# Bacteroides thetaiotaomicron BT_2627 (Putative cell surface protein, have conserved domain)

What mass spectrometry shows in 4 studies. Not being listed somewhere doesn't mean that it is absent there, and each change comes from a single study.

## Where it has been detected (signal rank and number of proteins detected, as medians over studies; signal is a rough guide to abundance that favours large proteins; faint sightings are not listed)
- cultured cells; rank 680 of 1800 (2 studies, 610 to 740)

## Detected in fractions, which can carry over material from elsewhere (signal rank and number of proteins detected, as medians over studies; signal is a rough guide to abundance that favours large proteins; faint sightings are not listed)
- cultured cells, outer membrane vesicles; rank 200 of 760 (1 study)

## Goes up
- rokA (glucokinase) deletion vs wild type — whole cells of Bacteroides thetaiotaomicron VPI-5482 — 9.7-fold (n=5)
- rokA deletion in ppGpp0 background vs ppGpp0 alone — whole cells of Bacteroides thetaiotaomicron VPI-5482 — 22-fold (n=6)

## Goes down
- egg-white protein vs yeast protein as sole carbon source — Bacteroides thetaiotaomicron VPI-5482 cultures in minimal medium — 100-fold (n=4)
- glucose-6-phosphate dehydrogenase (BT1221) deletion vs wild type — outer membrane vesicles from cultures of Bacteroides thetaiotaomicron VPI-5482 — 5.7-fold (n=5)
- BT1221 (G6PDH) deletion vs wild type — whole cells of Bacteroides thetaiotaomicron VPI-5482 — 3-fold (n=6)